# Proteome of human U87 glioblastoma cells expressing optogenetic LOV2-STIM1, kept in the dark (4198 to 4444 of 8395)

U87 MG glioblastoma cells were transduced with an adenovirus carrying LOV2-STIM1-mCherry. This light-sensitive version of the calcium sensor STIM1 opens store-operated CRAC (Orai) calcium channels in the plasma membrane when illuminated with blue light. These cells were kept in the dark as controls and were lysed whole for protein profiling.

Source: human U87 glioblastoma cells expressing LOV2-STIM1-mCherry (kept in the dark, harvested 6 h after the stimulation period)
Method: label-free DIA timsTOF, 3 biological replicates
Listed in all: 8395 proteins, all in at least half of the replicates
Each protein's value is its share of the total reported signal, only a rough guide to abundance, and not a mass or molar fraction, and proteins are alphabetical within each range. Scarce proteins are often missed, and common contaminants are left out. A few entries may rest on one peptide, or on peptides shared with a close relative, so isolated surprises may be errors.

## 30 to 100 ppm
ABHD12 – Lysophosphatidylserine lipase ABHD12 [Q8N2K0]
AGAP3 – Arf-GAP with GTPase, ANK repeat and PH domain-containing protein 3 [Q96P47]
AIFM2 – Ferroptosis suppressor protein 1 [Q9BRQ8]
ANKRD28 – Serine/threonine-protein phosphatase 6 regulatory ankyrin repeat subunit A [O15084]
ARFGEF1 – Brefeldin A-inhibited guanine nucleotide-exchange protein 1 [Q9Y6D6]
ARID4B – AT-rich interactive domain-containing protein 4B [Q4LE39]
ARL6IP4 – ADP-ribosylation factor-like protein 6-interacting protein 4 [Q66PJ3]
ASB6 – Ankyrin repeat and SOCS box protein 6 [Q9NWX5]
AZGP1 – Zinc-alpha-2-glycoprotein [P25311]
BRPF1 – Peregrin [P55201]
C2CD5 – C2 domain-containing protein 5 [Q86YS7]
C3 – Complement C3 [P01024]
CBL – E3 ubiquitin-protein ligase CBL [P22681]
CCND1 – G1/S-specific cyclin-D1 [P24385]
CDC42BPA – Serine/threonine-protein kinase MRCK alpha [Q5VT25]
CDKN2AIP – CDKN2A-interacting protein [Q9NXV6]
CERS6 – Ceramide synthase 6 [Q6ZMG9]
CHD8 – Chromodomain-helicase-DNA-binding protein 8 [Q9HCK8]
CHI3L1 – Chitinase-3-like protein 1 [P36222]
CHPF2 – Chondroitin sulfate glucuronyltransferase [Q9P2E5]
COMMD1 – COMM domain-containing protein 1 [Q8N668]
COQ5 – 2-methoxy-6-polyprenyl-1,4-benzoquinol methylase, mitochondrial [Q5HYK3]
COQ6 – Ubiquinone biosynthesis monooxygenase COQ6, mitochondrial [Q9Y2Z9]
COQ8B – Atypical kinase COQ8B, mitochondrial [Q96D53]
CXXC1 – CXXC-type zinc finger protein 1 [Q9P0U4]
DCTN5 – Dynactin subunit 5 [Q9BTE1]
DCUN1D5 – DCN1-like protein 5 [Q9BTE7]
DOCK11 – Dedicator of cytokinesis protein 11 [Q5JSL3]
DUSP11 – RNA/RNP complex-1-interacting phosphatase [O75319]
EIPR1 – EARP and GARP complex-interacting protein 1 [Q53HC9]
EMC6 – ER membrane protein complex subunit 6 [Q9BV81]
ERCC6L – DNA excision repair protein ERCC-6-like [Q2NKX8]
FAM210A – Protein FAM210A [Q96ND0]
GPD1L – Glycerol-3-phosphate dehydrogenase 1-like protein [Q8N335]
GTF2H2 – General transcription factor IIH subunit 2 [Q13888]
GTPBP6 – Putative GTP-binding protein 6 [O43824]
HS2ST1 – Heparan sulfate 2-O-sulfotransferase 1 [Q7LGA3]
HSPA12A – Heat shock 70 kDa protein 12A [O43301]
INTS2 – Integrator complex subunit 2 [Q9H0H0]
IRF3 – Interferon regulatory factor 3 [Q14653]
IVNS1ABP – Influenza virus NS1A-binding protein [Q9Y6Y0]
JAGN1 – Protein jagunal homolog 1 [Q8N5M9]
JAM2 – Junctional adhesion molecule B [P57087]
JPT2 – Jupiter microtubule associated homolog 2 [Q9H910]
KATNAL1 – Katanin p60 ATPase-containing subunit A-like 1 [Q9BW62]
KIF16B – Kinesin-like protein KIF16B [Q96L93]
LTV1 – Protein LTV1 homolog [Q96GA3]
MAP4K5 – Mitogen-activated protein kinase kinase kinase kinase 5 [Q9Y4K4]
MED23 – Mediator of RNA polymerase II transcription subunit 23 [Q9ULK4]
MGAT4B – Alpha-1,3-mannosyl-glycoprotein 4-beta-N-acetylglucosaminyltransferase B [Q9UQ53]
MPI – Mannose-6-phosphate isomerase [P34949]
MRPS33 – Small ribosomal subunit protein mS33 [Q9Y291]
MTMR14 – Phosphatidylinositol-3,5-bisphosphate 3-phosphatase MTMR14 [Q8NCE2]
MYCBP2 – E3 ubiquitin-protein ligase MYCBP2 [O75592]
NABP1 – SOSS complex subunit B2 [Q96AH0]
NDUFA7 – NADH dehydrogenase [ubiquinone] 1 alpha subcomplex subunit 7 [O95182]
NR2C2AP – Nuclear receptor 2C2-associated protein [Q86WQ0]
NRBF2 – Nuclear receptor-binding factor 2 [Q96F24]
NUS1 – Dehydrodolichyl diphosphate synthase complex subunit NUS1 [Q96E22]
OAS3 – 2'-5'-oligoadenylate synthase 3 [Q9Y6K5]
OTUD6B – Deubiquitinase OTUD6B [Q8N6M0]
OVCA2 – Esterase OVCA2 [Q8WZ82]
PAAF1 – Proteasomal ATPase-associated factor 1 [Q9BRP4]
PANX1 – Pannexin-1 [Q96RD7]
PARD3 – Partitioning defective 3 homolog [Q8TEW0]
PDE4DIP – Myomegalin [Q5VU43]
PITPNM1 – Membrane-associated phosphatidylinositol transfer protein 1 [O00562]
POLR3F – DNA-directed RNA polymerase III subunit RPC6 [Q9H1D9]
POMGNT1 – Protein O-linked-mannose beta-1,2-N-acetylglucosaminyltransferase 1 [Q8WZA1]
PUM2 – Pumilio homolog 2 [Q8TB72]
RAB22A – Ras-related protein Rab-22A [Q9UL26]
RAB24 – Ras-related protein Rab-24 [Q969Q5]
RAB7B – Ras-related protein Rab-7b [Q96AH8]
RAD18 – E3 ubiquitin-protein ligase RAD18 [Q9NS91]
RAD51C – DNA repair protein RAD51 homolog 3 [O43502]
RBM34 – RNA-binding protein 34 [P42696]
RIPOR1 – Rho family-interacting cell polarization regulator 1 [Q6ZS17]
RPRD1A – Regulation of nuclear pre-mRNA domain-containing protein 1A [Q96P16]
RTF1 – RNA polymerase-associated protein RTF1 homolog [Q92541]
RUSF1 – RUS family member 1 [Q96GQ5]
S100A4 – Protein S100-A4 [P26447]
SAP30 – Histone deacetylase complex subunit SAP30 [O75446]
SARAF – Store-operated calcium entry-associated regulatory factor [Q96BY9]
SH3D19 – SH3 domain-containing protein 19 [Q5HYK7]
SLC2A3 – Solute carrier family 2, facilitated glucose transporter member 3 [P11169]
SRGAP1 – SLIT-ROBO Rho GTPase-activating protein 1 [Q7Z6B7]
ST7 – Suppressor of tumorigenicity 7 protein [Q9NRC1]
STK3 – Serine/threonine-protein kinase 3 [Q13188]
STX3 – Syntaxin-3 [Q13277]
TAF6L – TAF6-like RNA polymerase II p300/CBP-associated factor-associated factor 65 kDa subunit 6L [Q9Y6J9]
TDRKH – Tudor and KH domain-containing protein [Q9Y2W6]
TMEM120A – Transmembrane protein 120A [Q9BXJ8]
TMEM70 – Transmembrane protein 70, mitochondrial [Q9BUB7]
TRAPPC2L – Trafficking protein particle complex subunit 2-like protein [Q9UL33]
TRIM11 – E3 ubiquitin-protein ligase TRIM11 [Q96F44]
TRUB2 – Pseudouridylate synthase TRUB2, mitochondrial [O95900]
UBE2E1 – Ubiquitin-conjugating enzyme E2 E1 [P51965]
UBE2G1 – Ubiquitin-conjugating enzyme E2 G1 [P62253]
UBE2T – Ubiquitin-conjugating enzyme E2 T [Q9NPD8]
UBTD1 – Ubiquitin domain-containing protein 1 [Q9HAC8]
UPF3B – Regulator of nonsense transcripts 3B [Q9BZI7]
USP4 – Ubiquitin carboxyl-terminal hydrolase 4 [Q13107]
UTP23 – rRNA-processing protein UTP23 homolog [Q9BRU9]
VLDLR – Very low-density lipoprotein receptor [P98155]
VPS11 – Vacuolar protein sorting-associated protein 11 homolog [Q9H270]
VPS39 – Vam6/Vps39-like protein [Q96JC1]
WAPL – Wings apart-like protein homolog [Q7Z5K2]
WDR44 – WD repeat-containing protein 44 [Q5JSH3]
WIPF2 – WAS/WASL-interacting protein family member 2 [Q8TF74]
WIPI2 – WD repeat domain phosphoinositide-interacting protein 2 [Q9Y4P8]
WTAP – Pre-mRNA-splicing regulator WTAP [Q15007]
XXYLT1 – Xyloside xylosyltransferase 1 [Q8NBI6]
ZDHHC12 – Palmitoyltransferase ZDHHC12 [Q96GR4]
ZDHHC5 – Palmitoyltransferase ZDHHC5 [Q9C0B5]
ZMYND11 – Zinc finger MYND domain-containing protein 11 [Q15326]
ZNF512 – Zinc finger protein 512 [Q96ME7]
ZNF668 – Zinc finger protein 668 [Q96K58]

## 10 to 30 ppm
ACAD10 – Acyl-CoA dehydrogenase family member 10 [Q6JQN1]
AGO1 – Protein argonaute-1 [Q9UL18]
AHDC1 – Transcription factor Gibbin [Q5TGY3]
ALDH16A1 – Aldehyde dehydrogenase family 16 member A1 [Q8IZ83]
APBB1 – Amyloid beta precursor protein binding family B member 1 [O00213]
ARL4C – ADP-ribosylation factor-like protein 4C [P56559]
ARMCX2 – Armadillo repeat-containing X-linked protein 2 [Q7L311]
ARPIN – Arpin [Q7Z6K5]
ASCC1 – Activating signal cointegrator 1 complex subunit 1 [Q8N9N2]
ATG12 – Ubiquitin-like protein ATG12 [O94817]
ATG2B – Autophagy-related protein 2 homolog B [Q96BY7]
BCL2L12 – Bcl-2-like protein 12 [Q9HB09]
BIRC6 – Dual E2 ubiquitin-conjugating enzyme/E3 ubiquitin-protein ligase BIRC6 [Q9NR09]
BNIP2 – BCL2/adenovirus E1B 19 kDa protein-interacting protein 2 [Q12982]
C15orf40 – UPF0235 protein C15orf40 [Q8WUR7]
CALHM5 – Calcium homeostasis modulator protein 5 [Q8N5C1]
CCDC50 – Coiled-coil domain-containing protein 50 [Q8IVM0]
CCNH – Cyclin-H [P51946]
CD63 – CD63 antigen [P08962]
CENPB – Major centromere autoantigen B [P07199]
CLDND1 – Claudin domain-containing protein 1 [Q9NY35]
CNOT10 – CCR4-NOT transcription complex subunit 10 [Q9H9A5]
COQ9 – Ubiquinone biosynthesis protein COQ9, mitochondrial [O75208]
CPQ – Carboxypeptidase Q [Q9Y646]
CTU1 – Cytoplasmic tRNA 2-thiolation protein 1 [Q7Z7A3]
CWC27 – Spliceosome-associated protein CWC27 homolog [Q6UX04]
DLGAP4 – Disks large-associated protein 4 [Q9Y2H0]
DMAC2L – ATP synthase subunit s, mitochondrial [Q99766]
DNAJB2 – DnaJ homolog subfamily B member 2 [P25686]
DPF2 – Zinc finger protein ubi-d4 [Q92785]
DSP – Desmoplakin [P15924]
EPS8 – Epidermal growth factor receptor kinase substrate 8 [Q12929]
EVA1A – Protein eva-1 homolog A [Q9H8M9]
FBXO3 – F-box only protein 3 [Q9UK99]
FERMT1 – Fermitin family homolog 1 [Q9BQL6]
FMNL2 – Formin-like protein 2 [Q96PY5]
FUNDC2 – FUN14 domain-containing protein 2 [Q9BWH2]
FYN – Tyrosine-protein kinase Fyn [P06241]
GABRA6 – Gamma-aminobutyric acid receptor subunit alpha-6 [Q16445]
GATAD2B – Transcriptional repressor p66-beta [Q8WXI9]
GDAP2 – Ganglioside-induced differentiation-associated protein 2 [Q9NXN4]
GNAI1 – Guanine nucleotide-binding protein G(i) subunit alpha-1 [P63096]
GPC1 – Glypican-1 [P35052]
GPT2 – Alanine aminotransferase 2 [Q8TD30]
GREM1 – Gremlin-1 [O60565]
GSS – Glutathione synthetase [P48637]
GTF2H4 – General transcription factor IIH subunit 4 [Q92759]
GTPBP8 – GTP-binding protein 8 [Q8N3Z3]
GUF1 – Translation factor GUF1, mitochondrial [Q8N442]
HMGCS1 – Hydroxymethylglutaryl-CoA synthase, cytoplasmic [Q01581]
IFIT5 – Interferon-induced protein with tetratricopeptide repeats 5 [Q13325]
IFRD1 – Interferon-related developmental regulator 1 [O00458]
INTS4 – Integrator complex subunit 4 [Q96HW7]
INTS8 – Integrator complex subunit 8 [Q75QN2]
INTS9 – Integrator complex subunit 9 [Q9NV88]
KIF7 – Kinesin-like protein KIF7 [Q2M1P5]
KPNA1 – Importin subunit alpha-5 [P52294]
LIN54 – Protein lin-54 homolog [Q6MZP7]
MALSU1 – Mitochondrial assembly of ribosomal large subunit protein 1 [Q96EH3]
MAP3K4 – Mitogen-activated protein kinase kinase kinase 4 [Q9Y6R4]
MED24 – Mediator of RNA polymerase II transcription subunit 24 [O75448]
MED8 – Mediator of RNA polymerase II transcription subunit 8 [Q96G25]
METTL15 – 12S rRNA N(4)-cytidine methyltransferase METTL15 [A6NJ78]
MPHOSPH6 – M-phase phosphoprotein 6 [Q99547]
MRPL18 – Large ribosomal subunit protein uL18m [Q9H0U6]
MRTFB – Myocardin-related transcription factor B [Q9ULH7]
NCAPD3 – Condensin-2 complex subunit D3 [P42695]
NFX1 – Transcriptional repressor NF-X1 [Q12986]
NISCH – Nischarin [Q9Y2I1]
NME6 – Nucleoside diphosphate kinase 6 [O75414]
NME7 – Nucleoside diphosphate kinase homolog 7 [Q9Y5B8]
NOL12 – Nucleolar protein 12 [Q9UGY1]
NOP10 – H/ACA ribonucleoprotein complex subunit 3 [Q9NPE3]
NSMCE1 – Non-structural maintenance of chromosomes element 1 homolog [Q8WV22]
PAXIP1 – PAX-interacting protein 1 [Q6ZW49]
PCCA – Propionyl-CoA carboxylase alpha chain, mitochondrial [P05165]
PCDHB7 – Protocadherin beta-7 [Q9Y5E2]
PEX6 – Peroxisomal ATPase PEX6 [Q13608]
PGS1 – CDP-diacylglycerol--glycerol-3-phosphate 3-phosphatidyltransferase, mitochondrial [Q32NB8]
PLD1 – Phospholipase D1 [Q13393]
POLR2L – DNA-directed RNA polymerases I, II, and III subunit RPABC5 [P62875]
PREPL – Prolyl endopeptidase-like [Q4J6C6]
PRRC2B – Protein PRRC2B [Q5JSZ5]
PSME4 – Proteasome activator complex subunit 4 [Q14997]
PUDP – Pseudouridine-5'-phosphatase [Q08623]
RAD1 – Cell cycle checkpoint protein RAD1 [O60671]
RAF1 – RAF proto-oncogene serine/threonine-protein kinase [P04049]
RIMOC1 – RAB7A-interacting MON1-CCZ1 complex subunit 1 [A6NDU8]
RPTOR – Regulatory-associated protein of mTOR [Q8N122]
RRP36 – Ribosomal RNA processing protein 36 homolog [Q96EU6]
SETMAR – Histone-lysine N-methyltransferase SETMAR [Q53H47]
SGMS1 – Phosphatidylcholine:ceramide cholinephosphotransferase 1 [Q86VZ5]
SIK2 – Serine/threonine-protein kinase SIK2 [Q9H0K1]
SIPA1 – Signal-induced proliferation-associated protein 1 [Q96FS4]
SIRT6 – NAD-dependent protein deacylase sirtuin-6 [Q8N6T7]
SLAIN2 – SLAIN motif-containing protein 2 [Q9P270]
SLC16A3 – Monocarboxylate transporter 4 [O15427]
SLC25A19 – Mitochondrial thiamine pyrophosphate carrier [Q9HC21]
SLC35A3 – UDP-N-acetylglucosamine transporter [Q9Y2D2]
SMARCA2 – SWI/SNF-related matrix-associated actin-dependent regulator of chromatin subfamily A member 2 [P51531]
SMC5 – Structural maintenance of chromosomes protein 5 [Q8IY18]
SNX21 – Sorting nexin-21 [Q969T3]
SP110 – Sp110 nuclear body protein [Q9HB58]
SRGN – Serglycin [P10124]
SRPK2 – SRSF protein kinase 2 [P78362]
ST3GAL4 – CMP-N-acetylneuraminate-beta-galactosamide-alpha-2,3-sialyltransferase 4 [Q11206]
STBD1 – Starch-binding domain-containing protein 1 [O95210]
SUMF1 – Formylglycine-generating enzyme [Q8NBK3]
TANK – TRAF family member-associated NF-kappa-B activator [Q92844]
TAP2 – Antigen peptide transporter 2 [Q03519]
TCEAL4 – Transcription elongation factor A protein-like 4 [Q96EI5]
TEAD1 – Transcriptional enhancer factor TEF-1 [P28347]
TLR8 – Toll-like receptor 8 [Q9NR97]
TMEM104 – Transmembrane protein 104 [Q8NE00]
TMEM158 – Transmembrane protein 158 [Q8WZ71]
TMEM38B – Trimeric intracellular cation channel type B [Q9NVV0]
TMEM63B – Mechanosensitive cation channel TMEM63B [Q5T3F8]
TMEM68 – DGAT1/2-independent enzyme synthesizing storage lipids [Q96MH6]
TMUB1 – Transmembrane and ubiquitin-like domain-containing protein 1 [Q9BVT8]
TRAF7 – E3 ubiquitin-protein ligase TRAF7 [Q6Q0C0]
TRPM4 – Transient receptor potential cation channel subfamily M member 4 [Q8TD43]
UQCC6 – Ubiquinol-cytochrome c reductase complex assembly factor 6 [Q69YU5]
USF2 – Upstream stimulatory factor 2 [Q15853]
USP24 – Ubiquitin carboxyl-terminal hydrolase 24 [Q9UPU5]
VIPAS39 – Spermatogenesis-defective protein 39 homolog [Q9H9C1]
VTI1A – Vesicle transport through interaction with t-SNAREs homolog 1A [Q96AJ9]
WDR6 – tRNA (34-2'-O)-methyltransferase regulator WDR6 [Q9NNW5]
YES1 – Tyrosine-protein kinase Yes [P07947]
ZSWIM8 – Zinc finger SWIM domain-containing protein 8 [A7E2V4]
ZWILCH – Protein zwilch homolog [Q9H900]